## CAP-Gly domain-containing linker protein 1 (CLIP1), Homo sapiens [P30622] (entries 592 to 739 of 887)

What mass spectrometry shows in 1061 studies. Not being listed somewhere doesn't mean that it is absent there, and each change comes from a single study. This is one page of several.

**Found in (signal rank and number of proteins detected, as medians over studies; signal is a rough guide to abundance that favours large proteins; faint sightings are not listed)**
occipital artery: #2800 of 4200 (1 study)
SK-N-BE(2) cells: #3600 of 6800 (2 studies, 3100 to 4100)
cardiac organoids: #3500 of 6600 (1 study)
temporal artery: #2800 of 4200 (1 study)
intestinal epithelial cell monolayers: #3300 of 5500 (1 study)
enteroids: #3500 of 6300 (1 study)
MDA-MB-415 cells: #2800 of 4000 (1 study)
stem cell-derived cerebral organoids: #3300 of 5600 (1 study)
LNCaP cells: #3500 of 6300 (5 studies, 1500 to 3700)
induced pluripotent stem cells: #3900 of 7800 (10 studies, middle half 2700 to 4600)
heart: #2900 of 4400 (1 study)
CD4+ T cells: #3900 of 7700 (2 studies, 2700 to 5100)
iPSC-derived midbrain dopaminergic neurons: #3700 of 6800 (2 studies, 2900 to 4400)
CD8+ CAR-T cells: #3600 of 6400 (1 study)
HL-60 cells: #3400 of 5700 (3 studies, 3000 to 3700)
high-grade glioma: #3100 of 4600 (1 study)
Merkel cell carcinoma xenograft tumor (Homo sapiens with Mus musculus): #4700 of 11000 (1 study)
HMC3 cells: #4100 of 8100 (2 studies, 3400 to 4800)
neural progenitor cells: #3900 of 7300 (3 studies, 1800 to 4000)
neural stem cells: #4200 of 8400 (2 studies, 3500 to 4900)
QBI-293 cells: #3900 of 7000 (1 study)
peripheral blood leukemia cells: #3500 of 5600 (1 study)
tonsil: #3300 of 5000 (1 study)
MV4-11 cells: #4000 of 7400 (3 studies, 1600 to 4800)
neurons: #3600 of 5800 (1 study)
leukemic stem/progenitor cells: #4200 of 7800 (1 study)
telencephalic organoids: #3600 of 5900 (1 study)
D283 Med cells: #4600 of 9600 (1 study)
NCI-H660 cells: #4600 of 9500 (1 study)
THP-1 cells (Homo sapiens with Semliki Forest virus): #3400 of 4900 (1 study)
double-positive cells: #3600 of 5800 (1 study)
PEO1 cells: #3800 of 6300 (1 study)
OV231 cells: #4100 of 7200 (1 study)
Ewing sarcoma xenograft tumors (Homo sapiens with Mus musculus): #3600 of 5600 (1 study)
A375R cells: #3700 of 5600 (1 study)
iPSC-derived endothelial cells: #4100 of 6700 (1 study)
OPM-2 cells: #4500 of 8100 (1 study)
LP-1 cells: #4600 of 8100 (1 study)
SK-N-BE(2) cells (Homo sapiens with Human alphaherpesvirus 3): #3800 of 5600 (1 study)
skin tumor: #4100 of 6500 (1 study)
mobilized peripheral blood CD34+ cells: #4700 of 8300 (1 study)
BE(2)-C cells: #4500 of 7400 (1 study)
patient-derived tumoroids: #4300 of 6600 (1 study)
N/TERT-1 keratinocytes: #4600 of 6900 (1 study)
IMR-90 cells: #5000 of 7500 (1 study)

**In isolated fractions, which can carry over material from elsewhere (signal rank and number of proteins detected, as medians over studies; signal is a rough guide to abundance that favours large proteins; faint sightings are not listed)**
Huh7 cells, cytoplasm: #72 of 5700 (1 study)
fibroblasts, cytosol: #110 of 6100 (1 study)
fibroblasts, cytosol (Homo sapiens with Murine respirovirus): #120 of 5900 (1 study)
HAP1 cells, nucleus: #180 of 2400 (1 study)
lung cancer cell lines, culture medium: #250 of 4100 (1 study)
cancer-associated fibroblasts, culture medium: #290 of 4100 (1 study)
MDA-MB-231 cells, sheddome supernatant: #230 of 2100 (1 study)
HNSCC cell lines, culture medium: #300 of 3000 (1 study)
hippocampus, lysis buffer extract: #360 of 4300 (1 study)
colorectal cancer cell lines, culture medium: #380 of 4100 (1 study)
fibroblasts, organelles (Homo sapiens with Murine respirovirus): #580 of 6700 (1 study)
MCF-7 cells, extracellular vesicles: #320 of 2000 (1 study)
HEK293F cells, microsomes: #440 of 3500 (1 study)
BxPC-3 cells, culture medium: #380 of 2600 (1 study)
HBEC34-KT cells, culture medium: #540 of 5000 (1 study)
ASC52telo cells, extracellular vesicles: #460 of 3700 (1 study)
RL95-2 cells, extracellular vesicles: #290 of 1400 (1 study)
pancreatic cancer cell lines, culture medium: #490 of 4100 (1 study)
aorta, heparin cation exchange peak: #340 of 1900 (1 study)
fibroblasts, organelles: #660 of 6700 (1 study)
K562 cells, NP-40-soluble fraction: #620 of 5400 (1 study)
aorta, whole extract: #410 of 2000 (1 study)
PANC-1 cells, culture medium: #370 of 1600 (1 study)
seminal plasma, extracellular vesicles: #460 of 2200 (1 study)
hippocampus, RIPA buffer extract: #700 of 4200 (1 study)
PC-3 cells, membranes: #740 of 4600 (1 study)
LS1034 cells, culture medium: #840 of 5700 (1 study)
WI-26 fibroblasts, culture medium: #500 of 2000 (1 study)
fibroblasts, nucleus (Homo sapiens with Murine respirovirus): #950 of 6600 (1 study)
fibroblasts, nucleus: #1000 of 6600 (1 study)
HEK293T cells, REEP5-positive ER membrane vesicles: #800 of 3700 (1 study)
retina, lysis buffer extract: #900 of 4400 (1 study)
MDA-MB-231 cells, culture medium: #770 of 3000 (1 study)
foreskin fibroblasts, cytoplasm: #1100 of 5900 (1 study)
iPSC-derived astrocytes, culture medium: #850 of 3100 (1 study)
cerebral cortex, synaptoneurosomes: #1200 of 5400 (1 study)
HEK293 cells, soluble fraction: #1100 of 4200 (1 study)
HEK293T cells, microsomes: #1400 of 6400 (1 study)
nasal epithelial cells, mucus: #1100 of 4000 (1 study)
bronchial epithelial cells, mucus: #1100 of 4000 (1 study)
BLaER1 cells, chromatin: #1300 of 4800 (1 study)
naive pluripotent stem cells, chromatin: #1500 of 5600 (1 study)
A549 cells, late endosomes (Homo sapiens with Influenza A virus): #2000 of 7200 (1 study)
engineered vascular tissue, soluble extract: #2100 of 8100 (1 study)
A549 cells, early endosomes (Homo sapiens with Influenza A virus): #2000 of 7400 (1 study)

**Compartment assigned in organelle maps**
cytosol: HEK293 cells, SGBS adipocytes, SGBS preadipocytes, iNeurons, A549 cells

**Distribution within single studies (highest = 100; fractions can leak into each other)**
kidney cancer cell lines 100, pleura cancer cell lines 89, central nervous system cancer cell lines 84, urinary tract cancer cells 83, down to bone cancer cell lines 45
BT-20 cells 100, HCC38 cells 96, HCC1419 cells 92, HCC1143 cells 75, down to CAL-51 cells 45
SUM185PE cells 100, HCC1937 cells 70, HCC1599 cells 34, MDA-MB-468 cells 33, down to HCC2157 cells 18
SUM185PE cells 100, HCC1937 cells 68, MDA-MB-453 cells 61, MDA-MB-468 cells 61, down to MDA-MB-231 cells 45
foreskin fibroblasts 100, embryoid bodies 41, induced pluripotent stem cells 28
RKO cells 100, HT-29 cells 97, induced pluripotent stem cells 45
foreskin fibroblasts 100, embryoid bodies 45, embryonic stem cells 38
foreskin fibroblasts 100, embryoid bodies 97, embryonic stem cells 42
ACHN cells 100, A-498 cells 59, ECRF24 cells 36, Caki-2 cells 17, down to Caki-1 cells 16
SD-1 cells 100, OCI-AML3 cells 60, OCI-AML5 cells 58, SKM-1 cells 58, down to HL-60 cells 8
SK-MEL-3 cells 100, SH-4 cells 87, G-361 cells 78, RPMI-7951 cells 58, down to SK-MEL-1 cells 45
TALL-104 cells 100, COG-LL-356h cells 79, COG-LL-332h cells 74, CCRF-SB cells 72, down to ALL-PO cells 19
SU.86.86 cells 100, COR-L24 cells 52, TT cells 49, KYSE-270 cells 39
fractions of trophectoderm stem cells: whole 100, extracellular vesicles 81, nanovesicles 13
CAL-33 cells 100, SK-N-AS cells 70, HEK293T cells 44, Jurkat cells 40
RPE1 cells 100, U2OS cells 61, HCT116 cells 53, HEK293T cells 32
SNU-387 cells 100, PLC/PRF/5 cells 99, HLF cells 68, HLE cells 60, down to SNU-182 cells 21
NCI-H2030 cells 100, BLM cells 90, SK-MEL-147 cells 75, NCI-H1975 cells 71, down to Jurkat cells 24
PANC-1 cells 100, Panc 10.05 cells 82, SW1990 cells 66, MIA PaCa-2 cells 59, down to HPAC cells 25
PLC/PRF/5 cells 100, SNU-387 cells 100, HLF cells 69, HLE cells 61, down to SNU-182 cells 22
SK-OV-3 cells 100, JHOC-5 cells 76, CaOV3 cells 57, KURAMOCHI cells 55, down to IGROV1 cells 30
fractions of neural stem cells: cytosol 100, whole 88, nucleus 30
fractions of HEK293T cells: whole 100, SEC61b-positive ER membrane vesicles 66, microsomes 57
fractions of MDA-MB-231 cells: large extracellular vesicles 100, blebbisomes 59, motile vesicles 58, small extracellular vesicles 44

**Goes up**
BT-549 triple-negative breast cancer cells vs non-tumorigenic MCF-10A cells, in human BT-549 breast cancer cells vs human MCF-10A breast epithelial cells: 2.1x (n=9)
SARS-CoV-2 infection (24 h) vs mock, in human Calu-3 cells: 1.8x (n=3)
48 h after BCR stimulation vs before stimulation, in primary chronic lymphocytic leukemia B cells from peripheral blood of patients, cultured ex vivo: 3.6x (n=6)
96 h after BCR stimulation vs before stimulation, in primary chronic lymphocytic leukemia B cells from peripheral blood of patients, cultured ex vivo: 5x (n=6)
interferon gamma (600 ng/ml, 48 h) vs DMSO vehicle control, in colorectal cancer patient-derived organoid cells expanded in culture: 2x (n=3)
cortical organoids (IDMA medium) vs undifferentiated iPSCs, in 10-week cortical organoids differentiated from human induced pluripotent stem cells vs human induced pluripotent stem cells (UCLiOO017-A-1 line): 3.4x (n=3)
3D bioreactor vs 2D plate culture, supermeres, in conditioned medium of human DiFi colorectal cancer cells: 9.1x (n=3)
embryoid bodies vs iPSCs, in embryoid bodies differentiated from human hi12 iPSCs vs human hi12 induced pluripotent stem cells: 1.4x (n=3)
embryoid body differentiation vs undifferentiated stem cells, in embryoid bodies differentiated from human HS980 embryonic stem cells vs human HS980 embryonic stem cells: 2.3x (n=3)
auxin-induced UPF1 depletion (24 h) vs DMSO, in human HCT116 cells with auxin-inducible degron-tagged UPF1: 1.6x (n=4)
SDHA knockout vs control, in human HEK293 cells: 1.7x (n=3)
Zika virus infection vs mock, in empty-vector control cells, in human Huh7.5 hepatoma cells transduced with lentivirus: 1.7x (n=4)
dengue virus 2 infection vs mock, in empty-vector control cells, in human Huh7.5 hepatoma cells transduced with lentivirus: 1.8x (n=5)
day 7 vs day 0 of differentiation, in human imBMEP-A immortalized bone marrow erythroid progenitor cells: 3x (n=8)
induced hepatocytes vs iPSCs, both control, in induced hepatocytes differentiated from human iPSCs in culture vs human induced pluripotent stem cells: 3.4x (n=5)
iPSC-derived endothelial cells (day 21) vs undifferentiated iPSCs, in human iPSC-derived endothelial cells vs human induced pluripotent stem cells: 5.4x (n=3)
day 17 of differentiation vs day 0, in human induced pluripotent stem cells differentiated into keratinocytes in culture: 4.9x (n=5)
IFNγ plus LPS (48 h) vs untreated, in macrophages differentiated from human induced pluripotent stem cells: 1.7x (n=3)
IFNγ plus LPS vs IL-4 (48 h), in macrophages differentiated from human induced pluripotent stem cells: 1.8x (n=3)
day 7 of neuronal differentiation vs undifferentiated iPSCs, in human KOLF2.1J iPSCs differentiated into neurons in culture: 2.3x (n=5)
day 10 of neuronal differentiation vs undifferentiated iPSCs, in human KOLF2.1J iPSCs differentiated into neurons in culture: 4.8x (n=5)
day 14 of neuronal differentiation vs undifferentiated iPSCs, in human KOLF2.1J iPSCs differentiated into neurons in culture: 5.4x (n=5)
day 21 of neuronal differentiation vs undifferentiated iPSCs, in human KOLF2.1J iPSCs differentiated into neurons in culture: 6.3x (n=5)
day 28 of neuronal differentiation vs undifferentiated iPSCs, in human KOLF2.1J iPSCs differentiated into neurons in culture: 6.4x (n=5)
day 5 vs day 0 of doxycycline-induced NGN3 differentiation, in human NGN3-inducible iPSC-derived neurons (NGN3m line) differentiated in culture: 1.9x (n=3)
day 5 vs day 3 of doxycycline-induced NGN3 differentiation, in human NGN3-inducible iPSC-derived neurons (NGN3m line) differentiated in culture: 2.4x (n=3)
day 13 of differentiation vs day 0 iPSCs, in human Ff-I01 iPSCs differentiated into hepatocyte-like cells in 2D culture: 1.3x (n=3)
day 21 of differentiation vs day 0 iPSCs, in human Ff-I01 iPSCs differentiated into hepatocyte-like cells in 2D culture: 2x (n=3)
M1 macrophages vs monocytes, in monocyte-derived myeloid cells from healthy human blood donors vs monocytes from healthy human blood donors: 3.1x (n=3)
FGF2 (24 h) vs control, in human MCF-7 breast cancer cells: 1.5x (n=3)
tamoxifen-resistant (TAMR) vs parental, both serum-starved and unstimulated, in human MCF7 breast cancer cells: 1.8x (n=3)
TR-57 (150 nM, 48 h) vs DMSO vehicle, in human MDA-MB-231 triple-negative breast cancer cells: 1.6x (n=11)
MDA-MB-231 triple-negative breast cancer cells vs non-tumorigenic MCF-10A cells, in human MDA-MB-231 breast cancer cells vs human MCF-10A breast epithelial cells: 2.4x (n=9)